**Os07g0202900 (Small ribosomal subunit protein mS29) in Oryza sativa**

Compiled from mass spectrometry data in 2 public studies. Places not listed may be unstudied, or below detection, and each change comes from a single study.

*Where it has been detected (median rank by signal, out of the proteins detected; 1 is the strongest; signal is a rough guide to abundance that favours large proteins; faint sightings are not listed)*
leaf: no. 3400 of 7700 (2 studies, 2900 to 3900)
seed: no. 3700 of 6000 (1 study)

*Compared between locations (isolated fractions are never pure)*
seed vs leaf, in Oryza sativa: 1.5× lower (n=3)